# UBA5 Ubiquitin-like modifier-activating enzyme 5 in Bos taurus

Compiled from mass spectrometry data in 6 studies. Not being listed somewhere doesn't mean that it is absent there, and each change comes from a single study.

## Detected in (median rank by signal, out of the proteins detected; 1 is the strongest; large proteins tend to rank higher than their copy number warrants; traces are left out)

• myoblasts — rank 1100 of 4800 (1 study)
• anterior pituitary — rank 1400 of 3800 (1 study)
• arcuate nucleus — rank 2100 of 4300 (1 study)
• kidney — rank 2300 of 5200 (1 study)
• MDBK cells — rank 2100 of 3100 (1 study)
• MDBK cells (Bos taurus with Caprine alphaherpesvirus 1) — rank 2100 of 3100 (1 study)
• testis — rank 2600 of 4400 (1 study)